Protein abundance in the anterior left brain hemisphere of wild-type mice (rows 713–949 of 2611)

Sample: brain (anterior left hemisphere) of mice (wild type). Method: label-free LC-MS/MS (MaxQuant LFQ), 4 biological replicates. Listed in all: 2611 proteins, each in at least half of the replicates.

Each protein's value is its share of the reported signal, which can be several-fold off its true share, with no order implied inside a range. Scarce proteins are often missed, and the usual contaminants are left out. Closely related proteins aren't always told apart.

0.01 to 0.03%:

| gene name | description |
| --- | --- |
| Aars1 | Alanine--tRNA ligase, cytoplasmic |
| Abi1 | Abl interactor 1 |
| Abi2 | Abl interactor 2 |
| Abr | Active breakpoint cluster region-related protein |
| Acat2 | Acetyl-CoA acetyltransferase, cytosolic |
| Acsbg1 | Long-chain-fatty-acid--CoA ligase ACSBG1 |
| Acsf2 | Medium-chain acyl-CoA ligase ACSF2, mitochondrial |
| Acsl6 | Long-chain-fatty-acid--CoA ligase 6 |
| Actn2 | Alpha-actinin-2 |
| Actr1a | Alpha-centractin |
| Actr3b | Actin-related protein 3B |
| Acyp1 | Acylphosphatase-1 |
| Adam22 | Disintegrin and metalloproteinase domain-containing protein 22 |
| Add3 | Gamma-adducin |
| Adk | Adenosine kinase |
| Aifm1 | Apoptosis-inducing factor 1, mitochondrial |
| Ak4 | Adenylate kinase 4, mitochondrial |
| Akr1b10 | Aldo-keto reductase family 1, member B10 (aldose reductase) |
| Aldh1a1 | Aldehyde dehydrogenase 1A1 |
| Anxa7 | Annexin A7 |
| Ap3m2 | AP-3 complex subunit mu-2 |
| Apoo | MICOS complex subunit Mic26 |
| Arhgap1 | Rho GTPase-activating protein 1 |
| Aspa | Aspartoacylase |
| Atox1 | Copper transport protein ATOX1 |
| Atp6ap1 | V-type proton ATPase subunit S1 |
| Blmh | Bleomycin hydrolase |
| Bphl | Serine hydrolase BPHL |
| Brk1 | Protein BRICK1 |
| Cacybp | Calcyclin-binding protein |
| Cadm1 | Cell adhesion molecule 1 |
| Canx | Calnexin |
| Cbx3 | Chromobox protein homolog 3 |
| Cdc37 | Hsp90 co-chaperone Cdc37 |
| Cdk18 | Cyclin-dependent kinase 18 |
| Cdk5 | Cyclin-dependent kinase 5 |
| Cdv3 | Protein CDV3 |
| Clu | Clusterin |
| Cndp2 | Cytosolic non-specific dipeptidase |
| Cops4 | COP9 signalosome complex subunit 4 |
| Coro2b | Coronin-2B |
| Cpe | Carboxypeptidase E |
| Crkl | Crk-like protein |
| Cst3 | Cystatin-C |
| Ctnna2 | Catenin alpha-2 |
| Ctnnb1 | Catenin beta-1 |
| Dars1 | Aspartate--tRNA ligase, cytoplasmic |
| Dbn1 | Drebrin |
| Ddb1 | DNA damage-binding protein 1 |
| Ddx1 | ATP-dependent RNA helicase DDX1 |
| Ddx5 | Probable ATP-dependent RNA helicase DDX5 |
| Decr1 | 2,4-dienoyl-CoA reductase [(3E)-enoyl-CoA-producing], mitochondrial |
| Diras2 | GTP-binding protein Di-Ras2 |
| Dlg3 | Disks large homolog 3 |
| Dnm2 | Dynamin GTPase |
| Dtd1 | D-aminoacyl-tRNA deacylase 1 |
| Dync1i1 | Cytoplasmic dynein 1 intermediate chain 1 |
| Dync1li1 | Cytoplasmic dynein 1 light intermediate chain 1 |
| Eef1d | Elongation factor 1-delta |
| Eif4a1 | Eukaryotic initiation factor 4A-I |
| Eif6 | Eukaryotic translation initiation factor 6 |
| Epb41l1 | Band 4.1-like protein 1 |
| Erc2 | ERC protein 2 |
| Erh | Enhancer of rudimentary homolog |
| Ermn | Ermin |
| Erp29 | Endoplasmic reticulum resident protein 29 |
| Erp44 | Endoplasmic reticulum resident protein 44 |
| Fahd2a | Oxaloacetate tautomerase Fahd2a, mitochondrial |
| G3bp2 | Ras GTPase-activating protein-binding protein 2 |
| Ganab | Neutral alpha-glucosidase AB |
| Get3 | ATPase GET3 |
| Glod4 | Glyoxalase domain-containing protein 4 |
| Glrx | Glutaredoxin-1 |
| Gm49804 | Predicted gene, 49804 |
| Gmfb | Glia maturation factor beta |
| Gmps | GMP synthase [glutamine-hydrolyzing] |
| Gpd1 | Glycerol-3-phosphate dehydrogenase [NAD(+)], cytoplasmic |
| Gps1 | COP9 signalosome complex subunit 1 |
| Gpx1 | Glutathione peroxidase 1 |
| Guk1 | Guanylate kinase |
| Hadha | Trifunctional enzyme subunit alpha, mitochondrial |
| Hagh | Hydroxyacylglutathione hydrolase, mitochondrial |
| Hdgf | Hepatoma-derived growth factor |
| Hectd4 | HECT domain E3 ubiquitin protein ligase 4 |
| Hibadh | 3-hydroxyisobutyrate dehydrogenase, mitochondrial |
| Hibch | 3-hydroxyisobutyryl-CoA hydrolase, mitochondrial |
| Hint2 | Adenosine 5'-monophosphoramidase HINT2 |
| Hmgb1 | High mobility group protein B1 |
| Hnrnpul2 | Heterogeneous nuclear ribonucleoprotein U-like protein 2 |
| Hras | GTPase HRas |
| Impact | Protein IMPACT |
| Isoc2a | Isochorismatase domain-containing protein 2A |
| Ivd | Isovaleryl-CoA dehydrogenase, mitochondrial |
| Khdrbs3 | KH domain-containing, RNA-binding, signal transduction-associated protein 3 |
| Khsrp | Far upstream element-binding protein 2 |
| Kiaa0513 | Uncharacterized protein KIAA0513 |
| Kif5c | Kinesin heavy chain isoform 5C |
| L1cam | Neural cell adhesion molecule L1 |
| Lancl1 | Glutathione S-transferase LANCL1 |
| Lap3 | Cytosol aminopeptidase |
| Letm1 | Mitochondrial proton/calcium exchanger protein |
| Lin7a | Protein lin-7 homolog A |
| Lmnb1 | Lamin-B1 |
| Lmnb2 | Lamin-B2 |
| Lta4h | Leukotriene A-4 hydrolase |
| Lxn | Latexin |
| Lypla2 | Acyl-protein thioesterase 2 |
| Macroh2a1 | Core histone macro-H2A.1 |
| Map2k4 | Dual specificity mitogen-activated protein kinase kinase 4 |
| Me3 | NADP-dependent malic enzyme, mitochondrial |
| Mgll | Monoglyceride lipase |
| Mpc2 | Mitochondrial pyruvate carrier 2 |
| Mpp2 | MAGUK p55 subfamily member 2 |
| Mtnd4 | NADH-ubiquinone oxidoreductase chain 4 |
| Mtx2 | Metaxin-2 |
| Myh9 | Myosin-9 |
| Naca | Nascent polypeptide-associated complex subunit alpha, muscle-specific form |
| Nap1l4 | Nucleosome assembly protein 1-like 4 |
| Nars1 | Asparagine--tRNA ligase, cytoplasmic |
| Naxd | ATP-dependent (S)-NAD(P)H-hydrate dehydratase |
| Ncald | Neurocalcin-delta |
| Ndrg3 | Protein NDRG3 |
| Ndrg4 | Protein NDRG4 |
| Ndufa2 | NADH dehydrogenase [ubiquinone] 1 alpha subcomplex subunit 2 |
| Ndufab1 | Acyl carrier protein, mitochondrial |
| Ndufb5 | NADH dehydrogenase [ubiquinone] 1 beta subcomplex subunit 5, mitochondrial |
| Ndufs4 | NADH dehydrogenase [ubiquinone] iron-sulfur protein 4, mitochondrial |
| Ndufs6 | NADH dehydrogenase [ubiquinone] iron-sulfur protein 6, mitochondrial |
| Ndufv3 | Complex I-9kD |
| Nlgn3 | Neuroligin-3 |
| Nsfl1c | NSFL1 cofactor p47 |
| Nutf2 | Nuclear transport factor 2 |
| Oat | Ornithine aminotransferase, mitochondrial |
| Ogt | UDP-N-acetylglucosamine--peptide N-acetylglucosaminyltransferase 110 kDa subunit |
| Paics | Bifunctional phosphoribosylaminoimidazole carboxylase/phosphoribosylaminoimidazole succinocarboxamide synthetase |
| Pdcd5 | Programmed cell death protein 5 |
| Pdhx | Pyruvate dehydrogenase protein X component, mitochondrial |
| Pdk2 | [Pyruvate dehydrogenase (acetyl-transferring)] kinase isozyme 2, mitochondrial |
| Pex5l | PEX5-related protein |
| Phpt1 | 14 kDa phosphohistidine phosphatase |
| Phyhipl | Phytanoyl-CoA hydroxylase-interacting protein-like |
| Pip4k2a | Phosphatidylinositol 5-phosphate 4-kinase type-2 alpha |
| Pip4k2c | Phosphatidylinositol 5-phosphate 4-kinase type-2 gamma |
| Pld3 | 5'-3' exonuclease PLD3 |
| Pls3 | Plastin-3 |
| Ppa2 | Inorganic pyrophosphatase 2, mitochondrial |
| Ppid | Peptidyl-prolyl cis-trans isomerase D |
| Ppm1e | Protein phosphatase 1E |
| Ppp1r9a | Protein phosphatase 1, regulatory subunit 9A |
| Ppp5c | Serine/threonine-protein phosphatase 5 |
| Ppp6c | Serine/threonine-protein phosphatase 6 catalytic subunit |
| Ppt1 | Palmitoyl-protein thioesterase 1 |
| Prepl | Prolyl endopeptidase-like |
| Prkar2a | cAMP-dependent protein kinase type II-alpha regulatory subunit |
| Prkca | Protein kinase C |
| Prpf19 | Pre-mRNA-processing factor 19 |
| Prrt2 | Proline-rich transmembrane protein 2 |
| Prxl2b | Prostamide/prostaglandin F synthase |
| Psip1 | PC4 and SFRS1-interacting protein |
| Psmc3 | 26S proteasome regulatory subunit 6A |
| Psmc4 | 26S proteasome regulatory subunit 6B |
| Psmc5 | 26S proteasome regulatory subunit 8 |
| Psmc6 | 26S proteasome regulatory subunit 10B |
| Psmd14 | 26S proteasome non-ATPase regulatory subunit 14 |
| Psmd4 | 26S proteasome non-ATPase regulatory subunit 4 |
| Psmd6 | 26S proteasome non-ATPase regulatory subunit 6 |
| Psmd7 | 26S proteasome non-ATPase regulatory subunit 7 |
| Pspc1 | Paraspeckle component 1 |
| Purb | Transcriptional regulator protein Pur-beta |
| Rab5c | Ras-related protein Rab-5C |
| Rabl6 | Rab-like protein 6 |
| Rap1gap | Rap1 GTPase-activating protein 1 |
| Rbm3 | RNA-binding protein 3 |
| Rcn2 | Reticulocalbin-2 |
| Rpl11 | Large ribosomal subunit protein uL5 |
| Rpl12 | Large ribosomal subunit protein uL11 |
| Rpl21 | Large ribosomal subunit protein eL21 |
| Rpl27a | Large ribosomal subunit protein uL15 |
| Rpl3 | Large ribosomal subunit protein uL3 |
| Rpl4 | Large ribosomal subunit protein uL4 |
| Rpl5 | Large ribosomal subunit protein uL18 |
| Rps12 | Small ribosomal subunit protein eS12 |
| Rps2 | Small ribosomal subunit protein uS5 |
| Rps3 | Small ribosomal subunit protein uS3 |
| Rps4x | Small ribosomal subunit protein eS4 |
| Rps8 | Small ribosomal subunit protein eS8 |
| Rtcb | RNA-splicing ligase RtcB homolog |
| Rtn3 | Reticulon-3 |
| Rufy3 | Protein RUFY3 |
| S100a1 | Protein S100-A1 |
| Samm50 | Sorting and assembly machinery component 50 homolog |
| Scamp5 | Secretory carrier-associated membrane protein 5 |
| Sec13 | Protein SEC13 homolog |
| Septin2 | Septin-2 |
| Septin9 | Septin-9 |
| Sfxn5 | Sideroflexin-5 |
| Sgtb | Small glutamine-rich tetratricopeptide repeat-containing protein beta |
| Sh3gl1 | Endophilin-A2 |
| Skp1 | S-phase kinase-associated protein 1 |
| Slc44a1 | Choline transporter-like protein 1 |
| Slc4a10 | Sodium-driven chloride bicarbonate exchanger |
| Slc6a11 | Sodium- and chloride-dependent GABA transporter 3 |
| Snap47 | Synaptosomal-associated protein 47 |
| Snrpf | Small nuclear ribonucleoprotein F |
| Srcin1 | SRC kinase-signaling inhibitor 1 |
| Srsf2 | Serine/arginine-rich splicing factor 2 |
| Srsf6 | Serine/arginine-rich splicing factor 6 |
| Srsf7 | Serine/arginine-rich splicing factor 7 |
| Stmn1 | Stathmin |
| Strap | Serine-threonine kinase receptor-associated protein |
| Strn | Striatin |
| Sugt1 | Protein SGT1 homolog |
| Syncrip | Heterogeneous nuclear ribonucleoprotein Q |
| Syngap1 | Ras/Rap GTPase-activating protein SynGAP |
| Synpo | Synaptopodin |
| Syt2 | Synaptotagmin-2 |
| Tfg | TFG protein |
| Tollip | Toll-interacting protein |
| Tpd52l2 | Tumor protein D54 |
| Tprg1l | Tumor protein p63-regulated gene 1-like protein |
| Trim2 | Tripartite motif-containing protein 2 |
| Ttyh1 | Protein tweety homolog 1 |
| Twf1 | Twinfilin-1 |
| Uba5 | Ubiquitin-like modifier-activating enzyme 5 |
| Ube2d3 | Ubiquitin-conjugating enzyme E2 D3 |
| Ube2m | NEDD8-conjugating enzyme Ubc12 |
| Ube2o | (E3-independent) E2 ubiquitin-conjugating enzyme UBE2O |
| Ube2v1 | Ubiquitin-conjugating enzyme E2 variant 1 |
| Ubqln1 | Ubiquilin-1 |
| Ubxn6 | UBX domain-containing protein 6 |
| Ufm1 | Ubiquitin-fold modifier 1 |
| Ugp2 | UTP--glucose-1-phosphate uridylyltransferase |
| Usp14 | Ubiquitin carboxyl-terminal hydrolase 14 |
| Vamp1 | Vesicle-associated membrane protein 1 |
| Vat1 | Synaptic vesicle membrane protein VAT-1 homolog |
| Vat1l | Synaptic vesicle membrane protein VAT-1 homolog-like |
| Wars1 | Tryptophan--tRNA ligase, cytoplasmic |